Non-specific lipid-transfer protein (LOC100798112), Glycine max

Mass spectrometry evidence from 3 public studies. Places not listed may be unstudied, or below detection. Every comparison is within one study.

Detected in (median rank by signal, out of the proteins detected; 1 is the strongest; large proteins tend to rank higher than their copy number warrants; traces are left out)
radicle	#510 of 3100 (1 study)
root	#780 of 5500 (1 study)
seed	#1700 of 3500 (1 study)